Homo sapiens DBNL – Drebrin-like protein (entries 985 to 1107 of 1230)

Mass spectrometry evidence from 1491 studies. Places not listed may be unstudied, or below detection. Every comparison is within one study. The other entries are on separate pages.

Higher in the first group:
- human neural stem cells differentiated in culture for 14 days vs human neural stem cells in culture; 14 days of differentiation (PBS) vs undifferentiated: 1.6-fold (n=3)
- human neocortex-derived neuroepithelial stem cell cultures; 90 days of differentiation vs undifferentiated stem cells: 1.7-fold (n=3)
- embryoid bodies differentiated from human hi12 iPSCs vs human hi12 induced pluripotent stem cells; embryoid bodies vs iPSCs: 1.5-fold (n=3)
- embryoid bodies differentiated from human HS980 embryonic stem cells vs human HS980 embryonic stem cells; embryoid body differentiation vs undifferentiated stem cells: 1.4-fold (n=3)
- urea-soluble insoluble fraction of human HEK293 cells transfected with huntingtin exon 1 constructs; Httex1 72Q vs Httex1 16Q: 33-fold (n=3)
- urea-soluble insoluble fraction of human HEK293 cells transfected with huntingtin exon 1 constructs; Httex1 72Q-GFP vs GFP alone: 29-fold (n=3)
- human HEK293T cells; abasic-modified miR-34a vs negative control siRNA: 1.7-fold (n=5)
- hepatic progenitor cells (day 9 of differentiation) derived from human embryonic stem cells; HNF4A DNA-binding domain deletion vs wild type, at day 9: 1.5-fold (n=4)
- human HL-60 cells; ATRA (10 µM, 72 h) vs no ATRA, wild type: 1.8-fold (n=2)
- human imBMEP-A immortalized bone marrow erythroid progenitor cells; day 7 vs day 0 of differentiation: 1.7-fold (n=8)
- human hiPSC-derived Ngn2-induced neurons vs human hiPSCs; Ngn2-induced neurons (18 days) vs hiPSCs: 1.8-fold (n=2)
- H9 human embryonic stem cells differentiating into induced neurons by NGN2 induction; day 2 vs day 0 of neuronal differentiation: 1.4-fold (n=2)
- H9 human embryonic stem cells differentiating into induced neurons by NGN2 induction; day 4 vs day 0 of neuronal differentiation: 1.7-fold (n=2)
- H9 human embryonic stem cells differentiating into induced neurons by NGN2 induction; day 6 vs day 0 of neuronal differentiation: 1.9-fold (n=2)
- H9 human embryonic stem cells differentiating into induced neurons by NGN2 induction; day 8 vs day 0 of neuronal differentiation: 1.9-fold (n=2); this study has 2 more such comparisons
- human iPSC-derived NGN2-induced glial-free excitatory neurons (igNeurons) differentiated from iPSCs; 9 days of differentiation vs undifferentiated iPSCs: 2.9-fold (n=3)
- human iPSC-derived NGN2-induced glial-free excitatory neurons (igNeurons) differentiated from iPSCs; day 40 neurons vs undifferentiated iPSCs: 2.4-fold (n=3)
- human iPSC-derived cells carrying doxycycline-inducible NGN2, cultured feeder-free; day 7 of neuronal induction vs undifferentiated iPSCs: 1.8-fold (n=3)
- human iPSC-derived cells carrying doxycycline-inducible NGN2, cultured feeder-free; day 14 of neuronal induction vs undifferentiated iPSCs: 1.9-fold (n=3)
- human iPSC-derived endothelial cells vs human induced pluripotent stem cells; iPSC-derived endothelial cells (day 21) vs undifferentiated iPSCs: 3.1-fold (n=3)
- human induced pluripotent stem cells differentiated into keratinocytes in culture; day 17 of differentiation vs day 0: 2.6-fold (n=5)
- human KOLF2.1J iPSCs differentiated into neurons in culture; day 7 of neuronal differentiation vs undifferentiated iPSCs: 1.8-fold (n=5)
- human KOLF2.1J iPSCs differentiated into neurons in culture; day 10 of neuronal differentiation vs undifferentiated iPSCs: 3-fold (n=5)
- human KOLF2.1J iPSCs differentiated into neurons in culture; day 14 of neuronal differentiation vs undifferentiated iPSCs: 3.1-fold (n=5)
- human KOLF2.1J iPSCs differentiated into neurons in culture; day 21 of neuronal differentiation vs undifferentiated iPSCs: 3-fold (n=5)
- human KOLF2.1J iPSCs differentiated into neurons in culture; day 28 of neuronal differentiation vs undifferentiated iPSCs: 2.9-fold (n=5)
- human NGN3-inducible iPSC-derived neurons (NGN3m line) differentiated in culture; day 5 vs day 0 of doxycycline-induced NGN3 differentiation: 1.6-fold (n=3)
- human Ff-I01 iPSCs differentiated into hepatocyte-like cells in 2D culture; day 21 of differentiation vs day 0 iPSCs: 1.3-fold (n=3)
- human K029A melanoma cells; chronic BRAF-inhibitor resistant vs parental, both DMSO-treated: 1.3-fold (n=3)
- formalin-fixed paraffin-embedded liver tissue from patients with hepatocellular carcinoma; lymphocyte-rich hepatocellular carcinoma vs adjacent normal tissue: 1.7-fold (n=13)
- human LUHMES cells differentiated towards neurons in culture; day 15 of differentiation vs day 0, wild type: 3.1-fold (n=3)
- human MCF10A cells; TGF-β1 (10 days) vs untreated: 1.5-fold (n=2)
- primary human myotubes differentiated in culture from skeletal muscle myoblasts in serum-free medium; IGF1 supplementation vs none, day 5 of differentiation: 1.8-fold (n=4)
- primary human myotubes differentiated in culture from skeletal muscle myoblasts in serum-free medium; IGF1 supplementation vs none, day 9 of differentiation: 1.5-fold (n=4)
- primary human myotubes differentiated in culture from skeletal muscle myoblasts in serum-free medium; IGF1 supplementation vs none, day 10 of differentiation: 1.7-fold (n=4)
- neural progenitor cells differentiated from human induced pluripotent stem cells vs human induced pluripotent stem cells; neural progenitor cells vs pluripotent stem cells: 2.5-fold (n=6)
- 3D neural stem cell spheroids derived from human SBAD2 iPSCs by neural induction vs human SBAD2 induced pluripotent stem cells; day 21 neural stem cells vs day 0 iPSCs: 2.4-fold (n=5)
- formalin-fixed paraffin-embedded pancreas tissue from people; pancreatic ductal adenocarcinoma vs normal: 1.9-fold (n=9)
- right ventricular myocardium of human hearts; HFrEF with right ventricular dysfunction vs non-failing donor hearts: 1.6-fold (n=10)
- sonicate fluid from arthroplasty components removed at revision surgery from people; periprosthetic joint infection vs non-infectious arthroplasty failure: 1.8-fold (n=24)
- human pluripotent stem cells differentiating into cerebral organoids; 8 days vs 0 min of differentiation: 1.3-fold (n=4)
- tissue-engineered human veins; reconditioning with whole blood vs decellularized: 2.6-fold (n=15)

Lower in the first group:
- human A549 lung carcinoma cells (lysate); actinomycin D + nutlin-3a vs untreated: 2-fold (n=3)
- human A549 cells; influenza A virus infection (18 h) vs mock: 1.9-fold (n=3)
- human acute myeloid leukaemia cells; TGS1 knockdown vs control shRNA: 1.5-fold (n=3)
- primary B cells isolated from human peripheral blood and cultured; EBV infection (2 days) vs uninfected: 1.5-fold (n=3)
- primary B cells isolated from human peripheral blood and cultured; EBV infection (4 days) vs uninfected: 2.2-fold (n=3)
- primary B cells isolated from human peripheral blood and cultured; EBV infection (7 days) vs uninfected: 2.4-fold (n=3)
- primary B cells isolated from human peripheral blood and cultured; EBV infection (14 days) vs uninfected: 2.5-fold (n=3)
- primary B cells isolated from human peripheral blood and cultured; EBV infection (28 days) vs uninfected: 2.4-fold (n=3)
- sorted CD14++CD16- classical blood monocytes of adults; ARDS vs healthy control: 1.9-fold (n=4)
- human bone marrow-derived mesenchymal stromal cells expanded in culture; adipogenic differentiation (14 days) vs undifferentiated: 3.4-fold (n=5)
- esophageal biopsies from humans; Barrett's esophagus vs normal esophagus: 2-fold (n=5)
- frontal cortex tissue homogenates from human donors; cerebral amyloid angiopathy vs non-demented controls (Braak 0-3): 2-fold (n=5)
- culture medium of human HaCaT keratinocytes; V8 protease (24 h) vs vehicle control: 3.7-fold (n=5)
- human HEK293T cells; chronic heat stress 39 °C for 1 day vs 37 °C, wild type: 1.6-fold (n=3)
- human HEK293T cells; MG132 vs DMSO in complete medium: 1.7-fold (n=4)
- human HEK293T cells; MG132 vs DMSO in cysteine-free medium: 1.9-fold (n=4)
- human HFF-1 foreskin fibroblasts; HCMV infection (72 h) vs mock, in wild-type cells: 1.9-fold (n=4)
- human HMC3 microglial cells; narciclasine (24 h) vs DMSO: 1.6-fold (n=3)
- human HMC3 microglial cells; Torin2 (24 h) vs DMSO: 1.8-fold (n=3)
- human HT-1080 fibrosarcoma cells; miR-940 overexpression vs control pre-miR transfection: 1.5-fold (n=4)
- human induced pluripotent stem cells 201B7 vs human dermal fibroblasts HDF1388 in culture; iPSC 201B7 vs parental dermal fibroblasts: 4.4-fold (n=3)
- human Ff-I01 iPSCs differentiated into hepatocyte-like cells in 2D culture; day 7 of differentiation vs day 0 iPSCs: 1.6-fold (n=3)
- human Ff-I01 iPSCs differentiated into hepatocyte-like cells in 2D culture; day 9 of differentiation vs day 0 iPSCs: 1.5-fold (n=3)
- human Ff-I01 iPSCs differentiated into hepatocyte-like cells in 2D culture; day 11 of differentiation vs day 0 iPSCs: 1.4-fold (n=3)
- immortalized human KM155C25 skeletal muscle satellite cells; differentiation day 3 (72 h) vs proliferating myoblasts (day -1): 1.4-fold (n=3)
- immortalized human KM155C25 skeletal muscle satellite cells; differentiation day 4 (96 h) vs proliferating myoblasts (day -1): 1.4-fold (n=3)
- early-stage non-small cell lung cancer tumours; large cell neuroendocrine carcinoma vs adenocarcinoma: 1.3-fold (n=10)
- human PaTu-8902 pancreatic cancer cells; 500 nM brequinar (7 days) vs DMSO: 1.6-fold (n=3)
- human PaTu-8902 pancreatic cancer cells; 5 uM brequinar (7 days) vs DMSO: 1.7-fold (n=3)
- prostate tissue from men after radical prostatectomy; prostate cancer (all five grades pooled) vs benign prostatic hyperplasia: 3.3-fold (n=5)
- human PSN1 pancreatic cancer cells; JNJ-64619178 plus indisulam (96 h) vs DMSO: 1.6-fold (n=8)
- patient-derived SU-DIPGXIII diffuse midline glioma cells; FB23-2 (8 µM, 24 h) vs DMSO: 1.6-fold (n=3)
- human SW620 colorectal cancer cells; oxaliplatin vs untreated, both with OGT knockdown: 3.1-fold (n=3)
- in vitro stimulated primary human T cells; chronic vs acute stimulation at day 8: 1.7-fold (n=3)

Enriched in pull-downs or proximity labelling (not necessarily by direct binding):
- human cerebrospinal fluid peptides in the flow-through of mixed-mode anion exchange glycopeptide enrichment; nanoparticle set B enrichment vs no nanoparticles: quantified only in Nanoparticle B (n=2)
- streptavidin pull-downs of biotinylated proteins from human cells expressing TurboID constructs; TurboID-KCNK3 pull-down vs YFP or empty-vector control: quantified only in TurboID-KCNK3 (n=4)
- streptavidin pull-downs of biotinylated proteins from human cells expressing APEX constructs; APEX-KCNK3 pull-down vs YFP or empty-vector control: quantified only in APEX-KCNK3 (n=3)
- streptavidin pull-downs from human cells expressing miniTurbo-OPTN-GFP; biotin labeling vs no biotin, both after bafilomycin A1 pretreatment: 4.7-fold (n=4)
- streptavidin pull-downs of biotinylated proteins from human Flp-In T-REx 293 cells expressing FLAG-TurboID constructs; FLAG-TurboID-UPF1 vs FLAG-TurboID alone, in wild-type cells: 2.5-fold (n=3)
- streptavidin pull-downs of biotinylated proteins from human HEK293 Flp-In T-REx cells carrying BirA*-FLAG-HDLBP; BirA*-FLAG-HDLBP induced (doxycycline) vs uninduced, both with biotin: quantified only in HDLBP BioID (n=2)
- streptavidin pull-downs of biotinylated proteins from human HEK293 DPP9 knockout Flp-In T-REx cells; HA-miniTurboID-DPP9 S730A pull-down vs cells without bait, both with thapsigargin: 7.3-fold (n=2)
- antibody-guided proximity-labeling pull-downs from human HEK293T cells; anti-SSBP1 antibody vs control IgG: quantified only in SSBP1 antibody (n=3)
- antibody-guided proximity-labeling pull-downs from human HEK293T cells; anti-TOMM20 antibody vs control IgG: 5.5-fold (n=3)
- streptavidin pull-downs of biotinylated proteins from human HEK293T cells; APEX2-HspB2 with equimolar HspB3 vs APEX2-NLS control: 2.7-fold (n=2)
- streptavidin pull-downs from paraformaldehyde-fixed human HEK293T cells expressing lamin A, labelled in trans with scFv-APEX2; SunTag-lamin A vs untagged lamin A: 2.8-fold (n=3)
- anti-FLAG pull-downs from human HEK293T cells; RPL19-9xFLAG pull-down vs parental HEK293T pull-down: quantified only in RPL19 bait (n=4)
- anti-AAK1 immunoprecipitates from human hTERT RPE1 cells; anti-AAK1 IP from wild-type vs AAK1 knockout cells: 52-fold (n=4)
- streptavidin pull-downs of biotinylated proteins from human Jurkat T cells; Kv1.3-TurboID fusion pull-down vs non-TurboID control pull-down: quantified only in Kv1.3-TurboID (n=3)
- streptavidin pull-downs of biotinylated proteins from human MRC-5/hTERT lung fibroblasts expressing TurboID fusions; IFNAR2-TurboID vs Lyn11-GFP-TurboID, no IFN-α2: 2.5-fold (n=3)
- streptavidin pull-downs of biotinylated proteins from human MRC-5/hTERT lung fibroblasts expressing TurboID fusions; IFNAR2-TurboID vs Lyn11-GFP-TurboID, both with IFN-α2 for 20 min: 11-fold (n=3)
- streptavidin pull-downs from human NB4 promyelocytic leukemia cells differentiated with ATRA for 7 days; BirA-KINDLIN3 vs wild type, both with biotin: 14-fold (n=3)
- streptavidin pull-downs from human NB4 promyelocytic leukemia cells differentiated with ATRA for 7 days; BirA-KINDLIN3 vs wild type, both without added biotin: 4.1-fold (n=3)
- streptavidin pull-downs from patient-derived glioblastoma culture U3017MG; surface-biotinylated capture vs control capture, hypoxia: quantified only in Surface hypoxia (n=3)
- streptavidin pull-downs from human SH-SY5Y cells stably expressing myc-APEX2-CCNF; APEX2-CCNF biotinylation with biotin-phenol vs without biotin-phenol: 3-fold (n=3)
- streptavidin pull-downs of biotin-phenol-labeled proteins from human UW228 medulloblastoma cells expressing FRS2 fusions; FRS2-APEX2 pull-down vs FRS2-mNeonGreen no-APEX control, in serum-free medium: 2.8-fold (n=3)

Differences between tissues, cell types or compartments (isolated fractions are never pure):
- Homo sapiens; embryonal carcinoma cells vs foreskin fibroblasts: 2.1-fold lower (n=3)
- Homo sapiens; primary adipocytes vs stromal vascular fraction: 1.6-fold lower (n=7)
- guanidine-HCl extracts of thoracic aortic aneurysm tissue from patients; anion exchange early peak vs protein extract: 5.7-fold higher (n=3)
- guanidine-HCl extracts of thoracic aortic aneurysm tissue from patients; anion exchange late peak vs early peak: 4.2-fold lower (n=3)
- guanidine-HCl extracts of thoracic aortic aneurysm tissue from patients; heparin cation exchange peak vs protein extract: 17-fold lower (n=4)
- extracellular vesicles isolated by density gradient from postmortem brain tissue of individuals with Alzheimer's disease; density fraction 4 (endo-lysosomal-enriched EVs) vs fraction 1 (plasma membrane-enriched EVs): 1.6-fold higher (n=8)
- extracellular vesicles isolated by density gradient from postmortem brain tissue of individuals with Alzheimer's disease; density fraction 8 vs fraction 1: 2.3-fold higher (n=5)
- archival FFPE triple-negative breast cancer tissue, laser-microdissected cellular neighborhoods; immune-enriched vs tumor-enriched cellular neighborhood: 2.1-fold higher (n=4)
- Homo sapiens CD4+ T cells; nucleus vs cytosol, resting cells: 8-fold lower (n=3)
- Homo sapiens CD4+ T cells; membrane/organelle fraction vs cytosol, resting cells: 3.8-fold lower (n=3)
- Homo sapiens; CD8+ T cells vs B cells: 1.6-fold lower (n=4)
- cortical brain tissue of healthy adult humans; isolated cerebral vessels vs bulk cortical tissue: 3.2-fold lower (n=4)
- Homo sapiens cultured cells; nucleus vs cytoplasm in mock-infected cells: 4.8-fold lower (n=4)
- Homo sapiens; embryonic stem cells vs foreskin fibroblasts: 2.1-fold lower (n=3)
- Homo sapiens; fibroblasts vs iPSCs: 3.2-fold higher (n=3)
- Homo sapiens; foreskin fibroblasts vs H9 embryonic stem cells: 1.8-fold higher (n=3)
- Homo sapiens; foreskin fibroblasts vs HS980 embryonic stem cells: 2.1-fold higher (n=3)
- Homo sapiens foreskin fibroblasts; nuclear vs cytoplasmic fraction, mock-infected: 3.9-fold lower (n=3)
- Homo sapiens HEK293F cells; nuclear fraction vs cytoplasmic fraction: 2-fold lower (n=4)
- human HEK293T cells expressing cleavable epitope-tagged REEP5; microsomes vs cell lysate: 1.7-fold lower (n=3)
- Homo sapiens; HepG2 cells vs PH5CH hepatocytes: 2.7-fold lower (n=3)
- Homo sapiens; HT-29 cells vs iPSCs: 2.8-fold higher (n=3)
- Homo sapiens; HUVECs vs iPSCs: 4.6-fold higher (n=3)
- Homo sapiens iPSC-derived cortical neurons; neurites vs somata, wild-type ZNF804A: 1.7-fold higher (n=5)
- extracellular vesicles from conditioned medium of human Jurkat cells; 100,000 g pellet vs 10,000 g pellet: 1.9-fold higher (n=3)
- Homo sapiens; KURAMOCHI vs OVSAHO cells: 1.6-fold higher (n=6)